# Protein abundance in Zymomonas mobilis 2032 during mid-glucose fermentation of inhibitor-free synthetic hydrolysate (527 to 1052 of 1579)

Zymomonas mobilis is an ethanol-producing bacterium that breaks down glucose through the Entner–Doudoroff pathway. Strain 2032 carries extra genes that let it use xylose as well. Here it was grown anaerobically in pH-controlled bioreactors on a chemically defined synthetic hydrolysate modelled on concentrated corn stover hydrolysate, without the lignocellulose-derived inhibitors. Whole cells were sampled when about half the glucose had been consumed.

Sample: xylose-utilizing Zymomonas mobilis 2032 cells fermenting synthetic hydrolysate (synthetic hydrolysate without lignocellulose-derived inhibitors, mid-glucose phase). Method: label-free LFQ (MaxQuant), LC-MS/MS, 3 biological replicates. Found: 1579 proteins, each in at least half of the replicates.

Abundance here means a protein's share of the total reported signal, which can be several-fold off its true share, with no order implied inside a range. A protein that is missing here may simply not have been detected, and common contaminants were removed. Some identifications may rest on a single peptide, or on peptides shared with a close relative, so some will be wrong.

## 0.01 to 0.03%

| gene | protein |
| --- | --- |
| add1 | adenosine/AMP deaminase |
| addA | double-strand break repair helicase AddA |
| adhC | Zn-dependent alcohol dehydrogenases class III |
| ansA | type 2 L-asparaginase |
| apaH1 | diadenosine tetraphosphate hydrolase |
| apbE | ApbE family lipoprotein |
| aroE | shikimate 5-dehydrogenase |
| astD | N-succinylglutamate 5-semialdehyde dehydrogenase |
| atpB | ATP synthase subunit a |
| bcsC | cellulose synthase operon C domain protein |
| bioB | Biotin synthase |
| cbbZ | HAD superfamily phosphoglycolate phosphatase |
| celA | endo-1,4-beta-D-glucanase (Cellulase) |
| cfa | cyclopropane fatty-acyl-phospholipid synthase Cfa |
| cheW | chemotaxis protein CheW |
| clcD1 | carboxymethylenebutenolidase clcD |
| clcD2 | carboxymethylenebutenolidase |
| cmk | cytidylate kinase |
| ctpA | CtpA (carboxyl-terminal protease) family protein |
| cydA | cytochrome bd ubiquinol oxidase subunit I |
| cysC | adenylyl-sulfate kinase |
| cysG | Siroheme synthase |
| cysG2 | siroheme synthase CysG |
| cysZ | cysteine synthase A |
| dapE | Succinyl-diaminopimelate desuccinylase |
| dapF | Diaminopimelate epimerase |
| def | Peptide deformylase |
| dfp | bifunctional phosphopantothenoylcysteine decarboxylase/phosphopantothenate--cysteine ligase |
| dnaB | replicative DNA helicase |
| dnaE | DNA polymerase III alpha subunit |
| dnaJ | Chaperone protein DnaJ |
| dnaZX | DNA polymerase III subunits gamma and tau |
| dsbD | Thiol:disulfide interchange protein DsbD |
| dut | Deoxyuridine 5'-triphosphate nucleotidohydrolase |
| engB | GTP-binding protein EngB |
| entB | isochorismatase hydrolase |
| exbD | biopolymer transport protein ExbD/TolR |
| fmt | Methionyl-tRNA formyltransferase |
| folE | GTP cyclohydrolase I FolE |
| ftsA | cell division protein FtsA |
| ftsK | DNA translocase FtsK |
| ftsY | signal recognition particle-docking protein FtsY |
| gatC | glutamyl-tRNA(Gln) amidotransferase C subunit |
| ggt | gamma-glutamyltransferase |
| glcD | glycolate oxidase subunit GlcD |
| gloA2 | glyoxalase/bleomycin resistance protein/dioxygenase |
| glpX | fructose-1,6-bisphosphatase class II |
| gor | glutathione reductase |
| gpsA | Glycerol-3-phosphate dehydrogenase [NAD(P)+] |
| gpt | phosphoribosyltransferase |
| grxB1 | GrxB family glutaredoxin 2 |
| grxB2 | glutaredoxin 2 GrxB family |
| gshA | glutamate--cysteine ligase |
| gyrB1 | DNA topoisomerase IV B subunit |
| hisB | Imidazoleglycerol-phosphate dehydratase |
| hisE | Phosphoribosyl-ATP pyrophosphatase |
| hisH | Imidazole glycerol phosphate synthase subunit HisH |
| hisI | Phosphoribosyl-AMP cyclohydrolase |
| hpnA | hopanoid-associated sugar epimerase HpnA |
| hpnD | Presqualene diphosphate synthase |
| hslV | ATP-dependent protease subunit HslV |
| idsA | farnesyl diphosphate synthetase |
| ihfB | integration host factor beta subunit |
| ispE | 4-diphosphocytidyl-2-C-methyl-D-erythritol kinase |
| kdsB | 3-deoxy-D-manno-octulosonate cytidylyltransferase |
| kefB | membrane component of Kef-type K+ transport system KefB |
| kup | Probable potassium transport system protein Kup |
| lepB | signal peptidase I |
| ligA | DNA ligase |
| lipA | Lipoyl synthase |
| lon2 | ATP-dependent protease La (LON) substrate-binding domain |
| mcpA1 | methyl-accepting chemotaxis sensory transducer |
| metF | 5,10-methylenetetrahydrofolate reductase |
| metH1 | 5-methyltetrahydrofolate--homocysteine methyltransferase MetH1 |
| miaB | tRNA-2-methylthio-N(6)-dimethylallyladenosine synthase |
| mlaA | lipoprotein MlaA |
| mlaD | outer membrane lipid asymmetry maintenance protein MlaD |
| mltA | membrane-bound lytic murein transglycosylase A |
| mltB | lytic transglycosylase |
| mnmA | tRNA-specific 2-thiouridylase MnmA |
| mscL | Large-conductance mechanosensitive channel |
| mscS2 | mechanosensitive ion channel MscS |
| murD | UDP-N-acetylmuramoylalanine--D-glutamate ligase |
| murF | UDP-N-acetylmuramoyl-tripeptide-D-alanyl-D-alanine ligase |
| murQ | N-acetylmuramic acid 6-phosphate etherase MurQ |
| mutL | DNA mismatch repair protein MutL |
| mutY | A/G-specific adenine glycosylase |
| nadC | nicotinate-nucleotide pyrophosphorylase |
| nagA | N-acetylglucosamine-6-phosphate deacetylase |
| nagE1 | PTS IIA-like nitrogen-regulatory protein PtsN/NagE |
| nifS1 | cysteine desulfurase NifS/SufS |
| pabB | aminodeoxychorismate synthase component 1 PabB |
| panB2 | 3-methyl-2-oxobutanoate hydroxymethyltransferase 2 |
| panC | Pantothenate synthetase |
| pepX | S9 family peptidase |
| pheA | prephenate dehydratase |
| phoD | Alkaline phosphatase PhoD |
| phoU | Phosphate-specific transport system accessory protein PhoU homolog |
| plsX | Phosphate acyltransferase |
| pmtA | phospholipid N-methyltransferase PmtA |
| polA | DNA polymerase I |
| ppx | exopolyphosphatase |
| prmA | ribosomal L11 methyltransferase |
| proC2 | pyrroline-5-carboxylate reductase |
| pspA | phage shock protein A PspA |
| ptpA | protein tyrosine phosphatase |
| ptsP | signal transduction protein |
| purE | 5-(carboxyamino)imidazole ribonucleotide mutase PurE |
| purN | phosphoribosylglycinamide formyltransferase |
| pyrB | Aspartate carbamoyltransferase catalytic subunit |
| queA | S-adenosylmethionine:tRNA ribosyltransferase-isomerase |
| queC | 7-cyano-7-deazaguanine synthase |
| queD | queuosine biosynthesis protein QueD |
| radA | DNA repair protein RadA |
| rbfA | Ribosome-binding factor A |
| recN | DNA repair protein RecN |
| ribA | GTP cyclohydrolase II |
| ribF | riboflavin biosynthesis protein RibF |
| ribH | 6,7-dimethyl-8-ribityllumazine synthase |
| rimM | Ribosome maturation factor RimM |
| rimO | Ribosomal protein uS12 methylthiotransferase RimO |
| rimP | Ribosome maturation factor RimP |
| rlmE | Ribosomal RNA large subunit methyltransferase E |
| rlmN | Dual-specificity RNA methyltransferase RlmN |
| rnc | Ribonuclease 3 |
| rnd | Ribonuclease D |
| rnfA | electron transport complex RnfABCDGE type A subunit |
| rnfG | electron transport complex RnfABCDGE type G subunit |
| rnr | ribonuclease R |
| rocF | ureohydrolase-like protein |
| rph | Ribonuclease PH |
| rpmC | Large ribosomal subunit protein uL29 |
| rpoE | DNA-directed RNA polymerase specialized sigma subunit sigma 24 (sigma E) family RpoE |
| rpoH | RNA polymerase sigma factor RpoH |
| rppH | RNA pyrophosphohydrolase |
| rsfS | Ribosomal silencing factor RsfS |
| rsmD | RsmD family protein |
| rsmH | Ribosomal RNA small subunit methyltransferase H |
| ruvB | Holliday junction branch migration complex subunit RuvB |
| sacA | Sucrose-6-phosphate hydrolase |
| sdaA | L-serine dehydratase 1 |
| secB | Protein-export protein SecB |
| secY | preprotein translocase SecY subunit |
| shc2 | squalene-hopene cyclase |
| sldC | sorbitol dehydrogenase cytochrome c subunit |
| sldL | solbitol dehydrogenase large subunit |
| sseA | 3-mercaptopyruvate sulfurtransferase |
| sufB | FeS assembly protein SufB |
| sufD | FeS assembly protein SufD |
| tgt | Queuine tRNA-ribosyltransferase |
| thiD | bifunctional hydroxymethylpyrimidine/phosphomethylpyrimidine kinase |
| thiF | ThiF/MoeB/HesA/family domain-containing protein |
| thrB | Homoserine kinase |
| thyA | Thymidylate synthase |
| tolQ | MotA/TolQ/ExbB proton channel |
| trmFO | Methylenetetrahydrofolate--tRNA-(uracil-5-)-methyltransferase TrmFO |
| trpC | Indole-3-glycerol phosphate synthase |
| trpD | anthranilate phosphoribosyltransferase |
| trpF | N-(5'-phosphoribosyl)anthranilate isomerase |
| trpG | glutamine amidotransferase of anthranilate synthase |
| trpGD | glutamine amidotransferase of anthranilate synthase |
| ubiB2 | 2-octaprenylphenol hydroxylase COQ7/UbiB |
| ubiE | Ubiquinone/menaquinone biosynthesis C-methyltransferase UbiE |
| ubiG | ubiquinone biosynthesis O-methyltransferase |
| xerC | integrase family protein |
| xseA | Exodeoxyribonuclease 7 large subunit |
| xyrA | xylose reductase |
| yajC | preprotein translocase YajC subunit |
| ykfB | mandelate racemase/muconate lactonizing protein |
| ZMO0017 | RsmB-like methyltransferase |
| ZMO0022 | Fe-S oxidoreductase |
| ZMO0035 | ankyrin repeat domain-containing protein |
| ZMO0057 | bacterial PH domain-containing protein |
| ZMO0062 | aldo/keto reductase |
| ZMO0068 | Sel1 domain protein repeat-containing protein |
| ZMO0072 | NHL repeat-containing protein |
| ZMO0073 | CBS domain-containing protein |
| ZMO0086 | SpoT/RelA (p)ppGpp synthetase I |
| ZMO0121 | RarA recombination factor-like protein |
| ZMO0137 | Sel1 domain protein repeat-containing protein |
| ZMO0139 | aminoglycoside phosphotransferase |
| ZMO0143 | ABC transporter related protein |
| ZMO0191 | DSBA oxidoreductase |
| ZMO0236 | Mrp family Chromosome partitioning ATPase |
| ZMO0270 | Uncharacterized protein |
| ZMO0275 | ABC transporter related protein |
| ZMO0276 | OstA family protein |
| ZMO0282 | MFP subunit of RND efflux system transporter |
| ZMO0283 | hydrophobe/amphiphile efflux-1 (HAE1) family RND efflux system transporter |
| ZMO0285 | NodT family RND efflux system outer membrane lipoprotein |
| ZMO0293 | sugar transporter |
| ZMO0297 | HlyC/CorC family transporter |
| ZMO0312 | amidohydrolase |
| ZMO0335 | ATPase MipZ |
| ZMO0352 | CDP-glycerol:poly(Glycerophosphate) glycerophosphotransferase |
| ZMO0353 | 4-diphosphocytidyl-2C-methyl-D-erythritol synthase |
| ZMO0430 | pyrimidine 5'-nucleotidase |
| ZMO0444 | lipolytic protein G-D-S-L family |
| ZMO0472 | rpsU-divergently transcribed protein |
| ZMO0497 | phosphoglycolate phosphatase |
| ZMO0503 | glycosyl transferase family 2 |
| ZMO0508 | GCN5-related N-acetyltransferase |
| ZMO0555 | DUF448 domain-containing protein |
| ZMO0558 | glucose sorbosone dehydrogenase |
| ZMO0563 | chorismate mutase |
| ZMO0572 | ABC transporter ATPase component |
| ZMO0574 | UvrD/REP helicase |
| ZMO0576 | pseudouridine synthase |
| ZMO0591 | NifU-like protein |
| ZMO0627 | GT2 family glycosyltransferase |
| ZMO0654 | polysaccharide deacetylase |
| ZMO0658 | peptidase M20 |
| ZMO0664 | Dicarboxylate transport domain-containing protein |
| ZMO0666 | DUF1318 domain-containing protein |
| ZMO0682 | CRISPR-associated protein Csy1 family |
| ZMO0716 | DUF344/polyphosphate kinase 2 domain-containing protein |
| ZMO0719 | lytic transglycosylase catalytic |
| ZMO0752 | histidine phosphotransferase |
| ZMO0757 | TPR repeat-containing protein |
| ZMO0759 | hydroxyacylglutathione hydrolase |
| ZMO0763 | tetratricopeptide domain protein |
| ZMO0764 | alpha/beta hydrolase fold protein |
| ZMO0779 | RND efflux pump membrane fusion protein |
| ZMO0801 | secretion protein HlyD family protein |
| ZMO0803 | sporulation domain protein |
| ZMO0805 | NLP/P60 protein |
| ZMO0840 | sporulation domain-containing protein |
| ZMO0853 | peptidyl-prolyl cis-trans isomerase cyclophilin type |
| ZMO0886 | DUF192 domain-containing protein |
| ZMO0888 | resolvase domain-containing protein |
| ZMO0896 | PAS domain-containing protein |
| ZMO0899 | NAD+ synthetase |
| ZMO0909 | putative UDP-glucose-glycogen glucosyltransferase |
| ZMO0910 | ATPase component of polysaccharide export system |
| ZMO0916 | heavy metal transport/detoxification protein |
| ZMO0920 | C-type lysozyme inhibitor domain-containing protein |
| ZMO0921 | Uncharacterized protein |
| ZMO0937 | aromatic-amino-acid transaminase |
| ZMO0963 | TetR family transcriptional regulator |
| ZMO0987 | TraR/DksA family transcriptional regulator |
| ZMO1015 | DUF330 domain-containing protein |
| ZMO1016 | MCE family protein |
| ZMO1017 | iron ABC transporter ATP-binding protein |
| ZMO1029 | ABC transporter related protein |
| ZMO1041 | NUDIX-like hydrolase |
| ZMO1055 | bifunctional diguanylate cyclase (GGDEF)/phosphodiesterase |
| ZMO1071 | MiaB-like tRNA modifying enzyme |
| ZMO1093 | TatD family deoxyribonuclease |
| ZMO1097 | thioredoxin-domain containing protein |
| ZMO1167 | putative CocE/NonD family hydrolase |
| ZMO1171 | beta-N-acetylhexosaminidase |
| ZMO1173 | DUF490 domain-containing protein |
| ZMO1177 | winged helix family two component transcriptional regulator |
| ZMO1183 | TPR repeat-containing protein |
| ZMO1235 | Fur family ferric uptake regulator |
| ZMO1242 | Uncharacterized protein ZMO1242 |
| ZMO1268 | DNA-binding MarR family transcriptional regulator |
| ZMO1283 | LacI family transcriptional regulator |
| ZMO1287 | putative UDP-glucose-glycogen glucosyltransferase |
| ZMO1315 | Uncharacterized protein |
| ZMO1318 | putative P-loop containing nucleoside triphosphate hydrolase |
| ZMO1319 | Tetratricopeptide repeat protein |
| ZMO1320 | 16S rRNA C967 or C1407 C5-methylase RsmB/RsmF family |
| ZMO1328 | SpoU type tRNA/rRNA methyltransferase |
| ZMO1334 | polyisoprenoid-binding periplasmic YceI-like protein |
| ZMO1341 | Zn-dependent metalloprotease |
| ZMO1350 | putative nucleotide-utilizing enzyme |
| ZMO1353 | UPF0303 protein ZMO1353 |
| ZMO1369 | agmatine deiminase |
| ZMO1370 | N-carbamoylputrescine amidase |
| ZMO1386 | 5-bromo-4-chloroindolyl phosphate hydrolysis protein |
| ZMO1392 | DUF2141 domain-containing protein |
| ZMO1396 | Uncharacterized protein |
| ZMO1400 | N-acetyltransferase domain-containing protein |
| ZMO1415 | Nfu/NifU-like scaffold protein |
| ZMO1423 | peptidase M16 domain protein |
| ZMO1430 | MFP subunit of RND efflux system transporter |
| ZMO1434 | LPS-assembly lipoprotein |
| ZMO1436 | DUF3576 domain-containing protein |
| ZMO1466 | putative alpha/beta hydrolase |
| ZMO1485 | deoxyguanosinetriphosphate triphosphohydrolase |
| ZMO1495 | ATP/cobalamin adenosyltransferase |
| ZMO1504 | DUF1321 domain-containing protein |
| ZMO1520 | DUF2093 domain-containing protein |
| ZMO1525 | multidrug efflux pump subunit TolC |
| ZMO1529 | multidrug efflux pump subunit AcrA |
| ZMO1573 | Dyp-type peroxidase family |
| ZMO1576 | short-chain dehydrogenase/reductase SDR |
| ZMO1589 | toll/interleukin-1 receptor (TIR) domain-containing protein |
| ZMO1590 | ABC transporter related protein |
| ZMO1599 | hopanoid biosynthesis associated RND transporter like protein HpnN |
| ZMO1604 | phosphodiesterase I |
| ZMO1610 | Uncharacterized protein |
| ZMO1612 | toluene tolerance family protein |
| ZMO1636 | import inner membrane translocase subunit Tim44 |
| ZMO1644 | ATP-dependent DNA helicase RecG |
| ZMO1671 | Uncharacterized protein |
| ZMO1673 | aldo/keto reductase |
| ZMO1718 | Uncharacterized protein |
| ZMO1738 | LytTR family two component transcriptional regulator |
| ZMO1758 | outer membrane assembly lipoprotein YfiO |
| ZMO1764 | murein L,D-transpeptidase YcbB/YkuD-like protein |
| ZMO1766 | zinc transporter ZntB |
| ZMO1772 | NAD(P)H quinone oxidoreductase PIG3 family |
| ZMO1790 | ABC transporter related protein |
| ZMO1794 | TIGR02300 family protein |
| ZMO1800 | PhzF family phenazine biosynthesis protein |
| ZMO1873 | glutaredoxin-like protein |
| ZMO1876 | DUF2497 domain-containing protein |
| ZMO1889 | SAM-dependent methyltransferase-like protein |
| ZMO1890 | mitochondrial processing peptidase-like protein |
| ZMO1901 | Inner membrane protein |
| ZMO1908 | outer membrane protein assembly factor BamE |
| ZMO1924 | peptidase U32 |
| ZMO1933 | Type I restriction modification DNA specificity domain-containing protein |
| ZMO1957 | glycosyl transferase family 1 |
| ZMO2012 | acyl carrier protein |
| ZMO2014 | Uncharacterized protein |
| ZMO2031 | ribosomal protein L32 |
| ZMOp32x020 | MazE antitoxin |
| ZMOp32x028 | Type I restriction endonuclease HsdS |
| ZMOp33x004 | CobQ/CobB/MinD/ParA nucleotide binding domain protein |
| ZMOp33x012 | 2-aminoethylphosphonate--pyruvate transaminase |
| ZMOp33x022 | NADP-dependent oxidoreductase domain protein |
| ZMOp36x025 | DNA-damage-inducible protein D |
| ZMOp36x028 | hypothetical protein |
| ZMOp39x018 | secreted lipase |
| ZMOp39x027 | outermembrane autotransporter |

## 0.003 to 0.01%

| gene name | protein |
| --- | --- |
| aat | Leucyl/phenylalanyl-tRNA--protein transferase |
| addB | double-strand break repair protein AddB |
| alr | alanine racemase |
| anmK | Anhydro-N-acetylmuramic acid kinase |
| apaH2 | bis(5'nucleosyl)-tetraphosphatase ApaH |
| aroD | type II 3-dehydroquinate dehydratase |
| asr | aspartate racemase |
| astA | arginine/ornithine N-succinyltransferase beta subunit AstA |
| bga | beta-galactosidase |
| bioA | adenosylmethionine--8-amino-7-oxononanoate aminotransferase BioA |
| bolA2 | BolA family transcriptional regulator |
| bscB | cellulose synthase subunit B BscB |
| cccA1 | CccA and cytochrom C domain-containing protein |
| cheB1 | chemotaxis signal transduction response regulator CheB |
| clpS | ATP-dependent Clp protease adapter protein ClpS |
| copA | copper-translocating P-type ATPase |
| cyaB | type I secretion system ATPase |
| cysE | serine O-acetyltransferase |
| dgtP | Deoxyguanosinetriphosphate triphosphohydrolase-like protein |
| dhbB | isochorismatase hydrolase |
| dnaA | Chromosomal replication initiator protein DnaA |
| dnaG | DNA primase |
| dprA | DNA protecting protein DprA |
| flgA | flagella basal body P-ring formation protein FlgA |
| flgI | Flagellar P-ring protein |
| flgK | flagellar hook-associated protein FlgK |
| flgM | flagellar biosynthesis anti-sigma factor FlgM |
| flhG | MinD-like ATPase FlhG |
| fliA | RNA polymerase sigma 28 subunit FliA/WhiG |
| fliC | flagellin domain-containing protein |
| fliN | flagellar motor switch protein FliN |
| folP | dihydropteroate synthase |
| ftsQ | Cell division protein FtsQ |
| fumA | iron-dependent fumarate hydratase |
| gloA1 | glyoxalase/bleomycin resistance protein/dioxygenase |
| hcp | Hydroxylamine reductase |
| helY | putative DEAD/DEAH box helicase |
| hemC | porphobilinogen deaminase |
| hemF | coproporphyrinogen oxidase |
| hemN2 | coproporphyrinogen III oxidase |
| hlyD | HlyD family type I secretion membrane fusion protein |
| hpnE | Hydroxysqualene dehydroxylase |
| hrcA | Heat-inducible transcription repressor HrcA |
| hrpB | ATP-dependent helicase HrpB |
| hutG1 | N-formylglutamate amidohydrolase |
| ihfA | Integration host factor subunit alpha |
| kpsS | capsule polysaccharide biosynthesis protein |
| mazG | nucleoside triphosphate pyrophosphohydrolase MazG |
| mcpA2 | methyl-accepting chemotaxis sensory transducer |
| mdoH | glucan biosynthesis glucosyltransferase MdoH |
| metXA | Homoserine O-acetyltransferase |
| mnmE | tRNA modification GTPase MnmE |
| motA1 | flagellar motor protein MotA |
| motB1 | flagellar motor protein MotB |
| mrdA | peptidoglycan D,D-transpeptidase MrdA |
| mscS3 | mechanosensitive ion channel MscS |
| msrA | peptide methionine sulfoxide reductase |
| mutM | Formamidopyrimidine-DNA glycosylase |
| nadK | NAD kinase |
| nrdF | ribonucleotide-diphosphate reductase subunit beta |
| nrdR | Transcriptional repressor NrdR |
| ostA | organic solvent tolerance protein |
| pabC | aminotransferase class IV |
| parB | partition protein ParB |
| pbp2 | penicillin-binding protein PBP2 |
| phoB | transcriptional regulator PhoB |
| phrB | deoxyribodipyrimidine photo-lyase |
| plsC | 1-acyl-sn-glycerol-3-phosphate acyltransferase PlsC |
| ppx1 | Ppx/GppA phosphatase |
| psd | Phosphatidylserine decarboxylase proenzyme |
| pth | Peptidyl-tRNA hydrolase |
| recJ | single-stranded-DNA-specific exonuclease RecJ |
| rfnH | RnfH family protein |
| rmuC | DNA recombination protein RmuC homolog |
| rsmA | Ribosomal RNA small subunit methyltransferase A |
| rsmI | ribosomal RNA small subunit methyltransferase I RsmI |
| rspA | L-alanine-DL-glutamate epimerase or related enzyme of enolase superfamily RspA |
| sdh | short-chain dehydrogenase/reductase SDR |
| tatA | Sec-independent protein translocase protein TatA |
| thiL | thiamine-monophosphate kinase |
| tilS | tRNA(Ile)-lysidine synthase |
| tmk | dTMP kinase |
| tolR | Tol-Pal cell envelope complex membrane spanning protein TolR |
| tpiA | triosephosphate isomerase TpiA |
| trmB | tRNA (guanine-N(7)-)-methyltransferase |
| trmH | TrmH family RNA methyltransferase |
| tsaD | tRNA N6-adenosine threonylcarbamoyltransferase |
| tyrC | Cyclohexadienyl dehydrogenase |
| xseB | Exodeoxyribonuclease 7 small subunit |
| xthA1 | exodeoxyribonuclease III XthA |
| ygfZ | folate-binding protein YgfZ |
| zapA | cell division protein ZapA |
| ZMO0013 | dITP/XTP pyrophosphatase |
| ZMO0107 | MobA-like NTP transferase domain-containing protein |
| ZMO0124 | ATPase-like protein |
| ZMO0127 | S1/P1 nuclease |
| ZMO0145 | peptidase M28 |
| ZMO0150 | GCN5-related N-acetyltransferase |
| ZMO0174 | putative SnoaL-like polynucleotide cyclase |
| ZMO0205 | NAD-dependent epimerase/dehydratase |
| ZMO0231 | Uncharacterized protein |
| ZMO0263 | Aspartyl protease |
| ZMO0264 | Aspartyl protease |
| ZMO0265 | Uncharacterized protein |
| ZMO0269 | Uncharacterized protein |
| ZMO0305 | stress responsive alpha-beta barrel domain protein |
| ZMO0306 | glycosyl transferase group 1 |
| ZMO0341 | short-chain dehydrogenase/reductase SDR |
| ZMO0350 | putative ParB-like nuclease |
| ZMO0351 | putative DNA helicase |
| ZMO0429 | iron-sulfur cluster assembly accessory protein |
| ZMO0445 | GDSL lipase/esterase |
| ZMO0479 | peptidoglycan-binding LysM |
| ZMO0488 | Lipoprotein |
| ZMO0578 | sodium:dicarboxylate symporter |
| ZMO0675 | LysR family transcriptional regulator |
| ZMO0683 | CRISPR-associated protein Csy2 family |
| ZMO0685 | CRISPR-associated protein Csy4 family |
| ZMO0686 | signal transduction protein |
| ZMO0695 | Uncharacterized protein |
| ZMO0703 | peptidase S9 prolyl oligopeptidase active site domain protein |
| ZMO0751 | Mov34/MPN/PAD-1 family protein |
| ZMO0778 | inner membrane transporter of efflux system |
| ZMO0780 | AcrB-like multidrug efflux transporter |
| ZMO0786 | Membrane bound FAD containing D-sorbitol dehydrogenase |
| ZMO0794 | prolyl oligopeptidase |
| ZMO0798 | NodT family RND efflux system outer membrane lipoprotein |
| ZMO0809 | DUF167 domain-containing protein |
| ZMO0859 | aminotransferase class V |
| ZMO0912 | DUF885 domain-containing protein |
| ZMO0919 | diguanylate cyclase with beta propeller sensor |
| ZMO0970 | purine nucleoside permease |
| ZMO0992 | peptidase S10 serine carboxypeptidase |
| ZMO0999 | L-threonylcarbamoyladenylate synthase |
| ZMO1007 | UPF0187 domain-containing protein |
| ZMO1013 | dTTP/UTP pyrophosphatase |
| ZMO1059 | dihydroneopterin aldolase |
| ZMO1068 | Preprotein translocase subunit SecD |
| ZMO1081 | CobQ/CobB/MinD/ParA nucleotide binding domain-containing protein |
| ZMO1105 | histidine kinase |
| ZMO1118 | glutathione S-transferase |
| ZMO1121 | MerR family transcriptional regulator |
| ZMO1179 | Uncharacterized RNA methyltransferase ZMO1179 |
| ZMO1221 | Uncharacterized protein |
| ZMO1251 | DUF3617 family protein |
| ZMO1277 | aminodeoxychorismate lyase |
| ZMO1291 | peptidase S10 serine carboxypeptidase |
| ZMO1301 | WavE lipopolysaccharide synthesis |
| ZMO1305 | DUF526 domain-containing protein |
| ZMO1317 | Thymidylate kinase |
| ZMO1325 | Nucleotide-binding protein ZMO1325 |
| ZMO1327 | HPr family phosphocarrier |
| ZMO1336 | LysR family transcriptional regulator |
| ZMO1365 | diguanylate cyclase with beta propeller sensor |
| ZMO1387 | winged helix family two component transcriptional regulator |
| ZMO1391 | diacylglycerol kinase catalytic region |
| ZMO1403 | peptidase M23 |
| ZMO1439 | carbon-nitrogen hydrolase |
| ZMO1451 | purine nucleoside permease |
| ZMO1455 | resolvase domain-containing protein |
| ZMO1462 | NMT1/THI5 like domain protein |
| ZMO1475 | TonB-dependent receptor plug domain |
| ZMO1484 | UvrD/REP helicase |
| ZMO1522 | TonB-dependent receptor |
| ZMO1528 | multidrug efflux pump subunit AcrB |
| ZMO1530 | KpsF/GutQ family protein |
| ZMO1536 | ATPase involved in DNA repair |
| ZMO1574 | LysR family transcriptional regulator |
| ZMO1578 | short-chain dehydrogenase/reductase SDR |
| ZMO1593 | peptidase M61 domain-containing protein |
| ZMO1611 | DUF3618 domain-containing protein |
| ZMO1641 | DUF4136 domain-containing protein |
| ZMO1650 | beta-lactamase |
| ZMO1676 | DUF721 domain-containing protein |
| ZMO1679 | YgdH family protein |
| ZMO1681 | Uncharacterized transporter ZMO1681 |
| ZMO1696 | predicted NADPH:quinone reductase-related Zn-dependent oxidoreductase |
| ZMO1701 | outer membrane lipoprotein carrier protein LolA |
| ZMO1712 | peptidylprolyl isomerase FKBP-type |
| ZMO1723 | laccase |
| ZMO1734 | CDP-glycerol:poly(Glycerophosphate) glycerophosphotransferase |
| ZMO1748 | ArsR family transcriptional regulator |
| ZMO1750 | inhibitor I42 domain-containing protein |
| ZMO1788 | Uncharacterized protein |
| ZMO1944 | GntR transcriptional regulator with aminotransferase domain |
| ZMO1945 | PhzF-like isomerase |
| ZMO1949 | ribosyldihydronicotinamide dehydrogenase |
| ZMO1962 | histidine kinase |
| ZMO1966 | DUF4062 domain-containing protein |
| ZMO1976 | Secreted protein |
| ZMO2041 | Sel1 domain protein repeat-containing protein |
| ZMOp32x004 | P-loop containing nucleoside triphosphate hydrolase domain protein |
| ZMOp32x011 | hypothetical protein |
| ZMOp33x002 | putative Zeta toxin-like kinase |
| ZMOp33x003 | CopG family transcriptional regulator |
| ZMOp33x015 | AtzE type amidohydrolase |
| ZMOp33x021 | alcohol dehydrogenase-like protein |
| ZMOp39x015 | ABC transporte ATPase |